**pxa1 – PXA domain protein 1, Schizosaccharomyces pombe**

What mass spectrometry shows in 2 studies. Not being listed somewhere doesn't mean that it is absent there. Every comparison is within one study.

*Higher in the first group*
phosphate-free medium for 4 h vs before starvation [Schizosaccharomyces pombe whole-cell lysates]: 2.1-fold
phosphate-free medium for 8 h vs before starvation [Schizosaccharomyces pombe whole-cell lysates]: 2.8-fold
phosphate-free medium for 12 h vs before starvation [Schizosaccharomyces pombe whole-cell lysates]: 3.1-fold
phosphate-free medium for 24 h vs before starvation [Schizosaccharomyces pombe whole-cell lysates]: 3.5-fold

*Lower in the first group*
phosphate starvation for 12 h vs phosphate-replete medium [culture medium of Schizosaccharomyces pombe cells grown in defined synthetic medium for 12 h]: quantified only in phosphate-replete (n=3)